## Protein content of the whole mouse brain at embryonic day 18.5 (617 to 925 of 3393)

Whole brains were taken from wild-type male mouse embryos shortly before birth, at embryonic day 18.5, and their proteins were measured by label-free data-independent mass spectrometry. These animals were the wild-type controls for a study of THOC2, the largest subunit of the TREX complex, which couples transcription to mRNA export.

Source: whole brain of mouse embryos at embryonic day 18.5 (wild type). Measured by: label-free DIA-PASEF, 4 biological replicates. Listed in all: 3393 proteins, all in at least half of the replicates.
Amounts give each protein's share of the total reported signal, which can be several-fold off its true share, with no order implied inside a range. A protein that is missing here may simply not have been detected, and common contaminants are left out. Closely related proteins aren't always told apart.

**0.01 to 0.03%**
Acetoacetyl-CoA synthetase (Aacs) [Q9D2R0]; Alanine--tRNA ligase, cytoplasmic (Aars1) [Q8BGQ7]; Medium-chain specific acyl-CoA dehydrogenase, mitochondrial (Acadm) [P45952]; Apoptotic chromatin condensation inducer in the nucleus (Acin1) [Q9JIX8]; Low molecular weight phosphotyrosine protein phosphatase (Acp1) [Q9D358]; Alpha-actinin-1 (Actn1) [Q7TPR4]; Disintegrin and metalloproteinase domain-containing protein 11 (Adam11) [Q9R1V4]; Alpha-adducin (Add1) [Q9QYC0]; Beta-adducin (Add2) [Q9QYB8]; Alcohol dehydrogenase class-3 (Adh5) [P28474]; Adenylosuccinate synthetase isozyme 2 (Adss2) [P46664]; Activator of 90 kDa heat shock protein ATPase homolog 1 (Ahsa1) [Q8BK64]; Adenylate kinase isoenzyme 1 (Ak1) [Q9R0Y5]; Alpha-1,3/1,6-mannosyltransferase ALG2 (Alg2) [Q9DBE8]; THO complex subunit 4 (Alyref) [O08583]; Archaemetzincin-2 (Amz2) [Q400C8]; Annexin A6 (Anxa6) [P14824]; AP-2 complex subunit alpha-2 (Ap2a2) [P17427]; AP-2 complex subunit sigma (Ap2s1) [P62743]; AP-3 complex subunit delta-1 (Ap3d1) [O54774]; DNA repair nuclease/redox regulator APEX1 (Apex1) [P28352]; Adenine phosphoribosyltransferase (Aprt) [P08030]; Coatomer subunit delta (Arcn1) [Q5XJY5]; ADP-ribosylation factor 5 (Arf5) [P84084]; ADP-ribosylation factor-like protein 8A (Arl8a) [Q8VEH3].
Actin-related protein 2/3 complex subunit 1A (Arpc1a) [Q9R0Q6]; Alpha-tubulin N-acetyltransferase 1 (Atat1) [Q8K341]; Bifunctional purine biosynthesis protein ATIC (Atic) [Q9CWJ9]; Sodium/potassium-transporting ATPase subunit beta-1 (Atp1b1) [P14094]; ATP synthase F(1) complex subunit delta, mitochondrial (Atp5f1d) [Q9D3D9]; ATP synthase F(0) complex subunit k, mitochondrial (Atp5mk) [Q78IK2]; V-type proton ATPase subunit C 1 (Atp6v1c1) [Q9Z1G3]; V-type proton ATPase subunit F (Atp6v1f) [Q9D1K2]; Branched-chain-amino-acid aminotransferase, cytosolic (Bcat1) [P24288]; UPF0696 protein C11orf68 homolog (Bles03) [Q8VD62]; Cell adhesion molecule 3 (Cadm3) [Q99N28]; Calcium-dependent secretion activator 1 (Cadps) [Q80TJ1]; F-actin-capping protein subunit alpha-1 (Capza1) [P47753]; F-actin-capping protein subunit alpha-2 (Capza2) [P47754]; Catalase (Cat) [P24270]; Chromobox protein homolog 3 (Cbx3) [P23198]; Cell division cycle and apoptosis regulator protein 1 (Ccar1) [Q8CH18]; Cell cycle and apoptosis regulator protein 2 (Ccar2) [Q8VDP4]; Cadherin-13 (Cdh13) [Q9WTR5]; Phosphatidate cytidylyltransferase 2 (Cds2) [Q99L43]; CUGBP Elav-like family member 2 (Celf2) [Q9Z0H4]; Neural cell adhesion molecule L1-like protein (Chl1) [P70232]; CDGSH iron-sulfur domain-containing protein 1 (Cisd1) [Q91WS0]; Cytoskeleton-associated protein 4 (Ckap4) [Q8BMK4]; Cytoskeleton-associated protein 5 (Ckap5) [A2AGT5].
Creatine kinase U-type, mitochondrial (Ckmt1) [P30275]; CLIP-associating protein 2 (Clasp2) [Q8BRT1]; Clusterin (Clu) [Q06890]; Cytosolic non-specific dipeptidase (Cndp2) [Q9D1A2]; Protein canopy homolog 2 (Cnpy2) [Q9QXT0]; CB1 cannabinoid receptor-interacting protein 1 (Cnrip1) [Q5M8N0]; Collagen alpha-1(XII) chain (Col12a1) [Q60847]; Coatomer subunit alpha (Copa) [Q8CIE6]; Coatomer subunit beta' (Copb2) [O55029]; Coatomer subunit gamma-1 (Copg1) [Q9QZE5]; Coronin-1C (Coro1c) [Q9WUM4]; Coactosin-like protein (Cotl1) [Q9CQI6]; Cleavage and polyadenylation specificity factor subunit 6 (Cpsf6) [Q6NVF9]; Cellular retinoic acid-binding protein 1 (Crabp1) [P62965]; Adapter molecule crk (Crk) [Q64010]; Quinone oxidoreductase-like protein 2 (Cryzl2) [Q3UNZ8]; Cold shock domain-containing protein E1 (Csde1) [Q91W50]; Casein kinase II subunit alpha (Csnk2a1) [Q60737]; Cleavage stimulation factor subunit 2 (Cstf2) [Q8BIQ5]; C-terminal-binding protein 1 (Ctbp1) [O88712]; Catenin beta-1 (Ctnnb1) [Q02248]; Src substrate cortactin (Cttn) [Q60598]; NADH-cytochrome b5 reductase 1 (Cyb5r1) [Q9DB73]; Cytoplasmic FMR1-interacting protein 1 (Cyfip1) [Q7TMB8]; CYFIP-related Rac1 interactor A (Cyria) [Q8BHZ0].
Serine/threonine-protein kinase DCLK2 (Dclk2) [Q6PGN3]; Dynactin subunit 3 (Dctn3) [Q9Z0Y1]; DNA damage-binding protein 1 (Ddb1) [Q3U1J4]; ATP-dependent RNA helicase DDX1 (Ddx1) [Q91VR5]; Exosome complex exonuclease RRP44 (Dis3) [Q9CSH3]; DnaJ homolog subfamily A member 2 (Dnaja2) [Q9QYJ0]; Dynamin-1-like protein (Dnm1l) [Q8K1M6]; Dipeptidyl peptidase 3 (Dpp3) [Q99KK7]; Dr1-associated corepressor (Drap1) [Q9D6N5]; Developmentally-regulated GTP-binding protein 1 (Drg1) [P32233]; Cytoplasmic dynein 1 light intermediate chain 2 (Dync1li2) [Q6PDL0]; Enoyl-CoA hydratase, mitochondrial (Echs1) [Q8BH95]; EF-hand domain-containing protein D2 (Efhd2) [Q9D8Y0]; 116 kDa U5 small nuclear ribonucleoprotein component (Eftud2) [O08810]; EH domain-containing protein 1 (Ehd1) [Q9WVK4]; Eukaryotic translation initiation factor 1 (Eif1/Eif1b) [P48024]; Eukaryotic translation initiation factor 2 subunit 1 (Eif2s1) [Q6ZWX6]; Eukaryotic translation initiation factor 3 subunit B (Eif3b) [Q8JZQ9]; Eukaryotic translation initiation factor 3 subunit H (Eif3h) [Q91WK2]; Eukaryotic translation initiation factor 4 gamma 1 (Eif4g1) [Q6NZJ6]; Eukaryotic translation initiation factor 4 gamma 2 (Eif4g2) [Q62448]; ELAV-like protein 3 (Elavl3) [Q60900]; Elongin-B (Elob) [P62869]; Elongator complex protein 1 (Elp1) [Q7TT37]; Band 4.1-like protein 1 (Epb41l1) [Q9Z2H5].
Band 4.1-like protein 2 (Epb41l2) [O70318]; Ephrin type-A receptor 4 (Epha4) [Q03137]; Ephrin type-B receptor 2 (Ephb2) [P54763]; EPM2A-interacting protein 1 (Epm2aip1) [Q8VEH5]; Bifunctional glutamate/proline--tRNA ligase (Eprs1) [Q8CGC7]; Erlin-1 (Erlin1) [Q91X78]; Erlin-2 (Erlin2) [Q8BFZ9]; S-formylglutathione hydrolase (Esd) [Q9R0P3]; Eukaryotic peptide chain release factor subunit 1 (Etf1) [Q8BWY3]; Electron transfer flavoprotein subunit beta (Etfb) [Q9DCW4]; RNA-binding protein EWS (Ewsr1) [Q61545]; Exostosin-like 3 (Extl3) [Q9WVL6]; Fatty acid-binding protein, heart (Fabp3) [P11404]; Acyl-CoA 6-desaturase (Fads2) [Q9Z0R9]; Phenylalanine--tRNA ligase beta subunit (Farsb) [Q9WUA2]; Mitochondrial fission 1 protein (Fis1) [Q9CQ92]; Peptidyl-prolyl cis-trans isomerase FKBP3 (Fkbp3) [Q62446]; Peptidyl-prolyl cis-trans isomerase FKBP4 (Fkbp4) [P30416]; Fibronectin type III and SPRY domain-containing protein 1 (Fsd1) [Q7TPM6]; Ras GTPase-activating protein-binding protein 2 (G3bp2) [P97379]; Neutral alpha-glucosidase AB (Ganab) [Q8BHN3]; Neuromodulin (Gap43) [P06837]; ATPase GET3 (Get3) [O54984]; Glutaredoxin-1 (Glrx) [Q9QUH0]; Glia maturation factor beta (Gmfb) [Q9CQI3].
Guanine nucleotide-binding protein G(s) subunit alpha isoforms short (Gnas) [P63094]; Guanine nucleotide-binding protein G(I)/G(S)/G(T) subunit beta-2 (Gnb2) [P62880]; Golgi phosphoprotein 3 (Golph3) [Q9CRA5]; Glypican-2 (Gpc2) [Q8BKV1]; Glucose-6-phosphate isomerase (Gpi) [P06745]; G protein-regulated inducer of neurite outgrowth 1 (Gprin1) [Q3UNH4]; G-protein-signaling modulator 1 (Gpsm1) [Q6IR34]; Glutathione S-transferase P 1 (Gstp1) [P19157]; Trifunctional enzyme subunit alpha, mitochondrial (Hadha) [Q8BMS1]; Hemoglobin subunit epsilon-Y2 (Hbb-y) [P02104]; Hepatoma-derived growth factor (Hdgf) [P51859]; HEAT repeat-containing protein 5B (Heatr5b) [Q8C547]; Huntingtin-interacting protein 1 (Hip1) [Q8VD75]; Hexokinase-1 (Hk1) [P17710]; High mobility group protein B2 (Hmgb2) [P30681]; Hydroxymethylglutaryl-CoA synthase, cytoplasmic (Hmgcs1) [Q8JZK9]; Hippocalcin-like protein 1 (Hpcal1) [P62748]; 3-hydroxyacyl-CoA dehydrogenase type-2 (Hsd17b10) [O08756]; Insulin-degrading enzyme (Ide) [Q9JHR7]; Isocitrate dehydrogenase [NAD] subunit alpha, mitochondrial (Idh3a) [Q9D6R2]; Importin-9 (Ipo9) [Q91YE6]; Immunity-related GTPase family Q protein (Irgq) [Q8VIM9]; Inosine triphosphate pyrophosphatase (Itpa) [Q9D892]; Kinesin-like protein KIF1A (Kif1a) [P33173]; Kinesin-like protein KIF2A (Kif2a) [P28740].
Importin subunit alpha-4 (Kpna3) [O35344]; Neural cell adhesion molecule L1 (L1cam) [P11627]; LanC-like protein 2 (Lancl2) [Q9JJK2]; Galectin-related protein (Lgalsl) [Q8VED9]; Lysophosphatidylcholine acyltransferase 1 (Lpcat1) [Q3TFD2]; Prolow-density lipoprotein receptor-related protein 1 (Lrp1) [Q91ZX7]; Leukotriene A-4 hydrolase (Lta4h) [P24527]; Latexin (Lxn) [P70202]; Protein LZIC (Lzic) [Q8K3C3]; Microtubule-actin cross-linking factor 1, isoforms 1/2/3/4 (Macf1) [Q9QXZ0]; MAP7 domain-containing protein 1 (Map7d1) [A2AJI0]; Mitogen-activated protein kinase 3 (Mapk3) [Q63844]; Large ribosomal subunit protein bL12m (Mrpl12) [Q9DB15]; Large ribosomal subunit protein mL40 (Mrpl40) [Q9Z2Q5]; Diphosphomevalonate decarboxylase (Mvd) [Q99JF5]; Myosin-9 (Myh9) [Q8VDD5]; Unconventional myosin-Va (Myo5a) [Q99104]; N-acetylneuraminate-9-phosphate synthase (Nans) [Q99J77]; Alpha-soluble NSF attachment protein (Napa) [Q9DB05]; Asparagine--tRNA ligase, cytoplasmic (Nars1) [Q8BP47]; Neurocalcin-delta (Ncald) [Q91X97]; Nck-associated protein 1 (Nckap1) [P28660]; Protein NDRG2 (Ndrg2) [Q9QYG0]; NADH dehydrogenase [ubiquinone] 1 alpha subcomplex subunit 10, mitochondrial (Ndufa10) [Q99LC3]; NADH dehydrogenase [ubiquinone] 1 alpha subcomplex subunit 8 (Ndufa8) [Q9DCJ5].
NADH dehydrogenase [ubiquinone] 1 alpha subcomplex assembly factor 2 (Ndufaf2) [Q59J78]; NADH dehydrogenase [ubiquinone] 1 beta subcomplex subunit 3 (Ndufb3) [Q9CQZ6]; NADH dehydrogenase [ubiquinone] 1 beta subcomplex subunit 9 (Ndufb9) [Q9CQJ8]; NADH dehydrogenase [ubiquinone] iron-sulfur protein 2, mitochondrial (Ndufs2) [Q91WD5]; NADH dehydrogenase [ubiquinone] iron-sulfur protein 7, mitochondrial (Ndufs7) [Q9DC70]; NADH dehydrogenase [ubiquinone] iron-sulfur protein 8, mitochondrial (Ndufs8) [Q8K3J1]; Neurofilament light polypeptide (Nefl) [P08551]; Neurofilament medium polypeptide (Nefm) [P08553]; Protein NipSnap homolog 1 (Nipsnap1) [O55125]; Protein NipSnap homolog 3B (Nipsnap3b) [Q9CQE1]; Neurotrimin (Ntm) [Q99PJ0]; Diphosphoinositol polyphosphate phosphohydrolase 1 (Nudt3) [Q9JI46]; Nuclear pore glycoprotein p62 (Nup62) [Q63850]; Obg-like ATPase 1 (Ola1) [Q9CZ30]; Polyadenylate-binding protein 2 (Pabpn1) [Q8CCS6]; Protein kinase C and casein kinase substrate in neurons protein 1 (Pacsin1) [Q61644]; Serine/threonine-protein kinase PAK 2 (Pak2) [Q8CIN4]; Protein polybromo-1 (Pbrm1) [Q8BSQ9]; Protein-L-isoaspartate(D-aspartate) O-methyltransferase (Pcmt1) [P23506]; Proliferating cell nuclear antigen (Pcna) [P17918]; Calmodulin regulator protein PCP4 (Pcp4) [P63054]; Programmed cell death protein 5 (Pdcd5) [P56812]; Pyruvate dehydrogenase E1 component subunit beta, mitochondrial (Pdhb) [Q9D051]; Chronophin (Pdxp) [P60487]; Prefoldin subunit 5 (Pfdn5) [Q9WU28].
GPI inositol-deacylase (Pgap1) [Q3UUQ7]; 6-phosphogluconate dehydrogenase, decarboxylating (Pgd) [Q9DCD0]; Phosphoglucomutase-1 (Pgm1) [Q9D0F9]; Glycerol-3-phosphate phosphatase (Pgp) [Q8CHP8]; Phosphatidylinositol transfer protein alpha isoform (Pitpna) [P53810]; 5'-3' exonuclease PLD3 (Pld3) [O35405]; Plasminogen receptor (KT) (Plgrkt) [Q9D3P8]; Phospholipid phosphatase 3 (Plpp3) [Q99JY8]; Plexin-C1 (Plxnc1) [Q9QZC2]; Serine/threonine-protein phosphatase PP1-alpha catalytic subunit (Ppp1ca) [P62137]; Serine/threonine-protein phosphatase PP1-beta catalytic subunit (Ppp1cb) [P62141]; Neurabin-2 (Ppp1r9b) [Q6R891]; Serine/threonine-protein phosphatase 2B catalytic subunit beta isoform (Ppp3cb) [P48453]; Thioredoxin-dependent peroxide reductase, mitochondrial (Prdx3) [P20108]; cAMP-dependent protein kinase type II-alpha regulatory subunit (Prkar2a) [P12367]; Protein arginine N-methyltransferase 5 (Prmt5) [Q8CIG8]; Phosphoribosyl pyrophosphate synthase-associated protein 2 (Prpsap2) [Q8R574]; Exopolyphosphatase PRUNE1 (Prune1) [Q8BIW1]; Proteasome subunit beta type-3 (Psmb3) [Q9R1P1]; Proteasome subunit beta type-4 (Psmb4) [P99026]; Proteasome subunit beta type-5 (Psmb5) [O55234]; Proteasome subunit beta type-6 (Psmb6) [Q60692]; 26S proteasome non-ATPase regulatory subunit 4 (Psmd4) [O35226]; 26S proteasome non-ATPase regulatory subunit 5 (Psmd5) [Q8BJY1]; Paraspeckle component 1 (Pspc1) [Q8R326].
Protein-tyrosine kinase 2-beta (Ptk2b) [Q9QVP9]; Receptor-type tyrosine-protein phosphatase zeta (Ptprz1) [B9EKR1]; Poly(U)-binding-splicing factor PUF60 (Puf60) [Q3UEB3]; Glycogen phosphorylase, muscle form (Pygm) [Q9WUB3]; Dihydropteridine reductase (Qdpr) [Q8BVI4]; KH domain-containing RNA-binding protein QKI (Qki) [Q9QYS9]; Guanine nucleotide exchange factor MSS4 (Rabif) [Q91X96]; Ran GTPase-activating protein 1 (Rangap1) [P46061]; Arginine--tRNA ligase, cytoplasmic (Rars1) [Q9D0I9]; Histone-binding protein RBBP4 (Rbbp4) [Q60972]; RNA-binding protein 8A (Rbm8a) [Q9CWZ3]; Retinol-binding protein 1 (Rbp1) [Q00915]; GTP-binding protein Rheb (Rheb) [Q921J2]; RING finger protein 214 (Rnf214) [Q8BFU3]; mRNA cap guanine-N(7) methyltransferase (Rnmt) [Q9D0L8]; Aminopeptidase B (Rnpep) [Q8VCT3]; Roundabout homolog 1 (Robo1) [O89026]; Protein rogdi homolog (Rogdi) [Q3TDK6]; Large ribosomal subunit protein uL16 (Rpl10) [Q6ZWV3]; Large ribosomal subunit protein eL15 (Rpl15) [Q9CZM2]; Large ribosomal subunit protein eL32 (Rpl32) [P62911]; Large ribosomal subunit protein eL36 (Rpl36) [P47964]; Large ribosomal subunit protein uL2 (Rpl8) [P62918]; Dolichyl-diphosphooligosaccharide--protein glycosyltransferase subunit 2 (Rpn2) [Q9DBG6]; Small ribosomal subunit protein eS17 (Rps17) [P63276].
Small ribosomal subunit protein eS27-like (Rps27l) [Q6ZWY3]; Small ribosomal subunit protein eS1 (Rps3a) [P97351]; RNA 3'-terminal phosphate cyclase (RtcA) [Q9D7H3]; RNA-splicing ligase RtcB homolog (Rtcb) [Q99LF4]; Reticulon-1 (Rtn1) [Q8K0T0]; RuvB-like 2 (Ruvbl2) [Q9WTM5]; Protein transport protein Sec23A (Sec23a) [Q01405]; Septin-5 (Septin5) [Q9Z2Q6]; Septin-6 (Septin6) [Q9R1T4]; Septin-7 (Septin7) [O55131]; Septin-9 (Septin9) [Q80UG5]; Splicing factor 3B subunit 3 (Sf3b3) [Q921M3]; Small glutamine-rich tetratricopeptide repeat-containing protein alpha (Sgta) [Q8BJU0]; Endophilin-A2 (Sh3gl1) [Q62419]; Endophilin-A1 (Sh3gl2) [Q62420]; Shootin-1 (Shtn1) [Q8K2Q9]; Solute carrier family 12 member 9 (Slc12a9) [Q99MR3]; Mitochondrial glutamate carrier 1 (Slc25a22) [Q9D6M3]; Electrogenic sodium bicarbonate cotransporter 1 (Slc4a4) [O88343]; Stromal membrane-associated protein 1 (Smap1) [Q91VZ6]; SWI/SNF complex subunit SMARCC2 (Smarcc2) [Q6PDG5]; SWI/SNF-related matrix-associated actin-dependent regulator of chromatin subfamily E member 1 (Smarce1) [O54941]; Structural maintenance of chromosomes protein 1A (Smc1a) [Q9CU62]; Synaptosomal-associated protein 25 (Snap25) [P60879]; Synaptosomal-associated protein 47 (Snap47) [Q8R570].
U2 small nuclear ribonucleoprotein B'' (Snrpb2) [Q9CQI7]; Small nuclear ribonucleoprotein Sm D2 (Snrpd2) [P62317]; Sorting nexin-12 (Snx12) [O70493]; Sorting nexin-3 (Snx3) [O70492]; Sepiapterin reductase (Spr) [Q64105]; Proto-oncogene tyrosine-protein kinase Src (Src) [P05480]; Translocon-associated protein subunit alpha (Ssr1) [Q9CY50]; Stomatin-like protein 2, mitochondrial (Stoml2) [Q99JB2]; Syntaxin-12 (Stx12) [Q9ER00]; Succinate--CoA ligase [ADP-forming] subunit beta, mitochondrial (Sucla2) [Q9Z2I9]; Synaptic vesicle glycoprotein 2A (Sv2a) [Q9JIS5]; Transgelin-2 (Tagln2) [Q9WVA4]; Transgelin-3 (Tagln3) [Q9R1Q8]; Very-long-chain enoyl-CoA reductase (Tecr) [Q9CY27]; Tropomodulin-2 (Tmod2) [Q9JKK7]; Thioredoxin-related transmembrane protein 1 (Tmx1) [Q8VBT0]; Thioredoxin-related transmembrane protein 4 (Tmx4) [Q8C0L0]; Tenascin (Tnc) [Q80YX1]; Mitochondrial import receptor subunit TOM22 homolog (Tomm22) [Q9CPQ3]; TP53-binding protein 1 (Tp53bp1) [P70399]; Tropomyosin alpha-1 chain (Tpm1) [P58771]; Tripeptidyl-peptidase 2 (Tpp2) [Q64514]; Multifunctional methyltransferase subunit TRM112-like protein (Trmt112) [Q9DCG9]; Translin (Tsn) [Q62348]; Ubiquitin-conjugating enzyme E2 K (Ube2k) [P61087].
NEDD8-conjugating enzyme Ubc12 (Ube2m) [P61082]; Ubiquilin-2 (Ubqln2) [Q9QZM0]; Nucleolar transcription factor 1 (Ubtf) [P25976]; Cytochrome b-c1 complex subunit 7 (Uqcrb) [Q9D855]; Cytochrome b-c1 complex subunit 8 (Uqcrq) [Q9CQ69]; Vesicle-associated membrane protein-associated protein A (Vapa) [Q9WV55]; Vacuolar protein sorting-associated protein 4A (Vps4a) [Q8VEJ9]; Tryptophan--tRNA ligase, cytoplasmic (Wars1) [P32921]; Synaptobrevin homolog YKT6 (Ykt6) [Q9CQW1].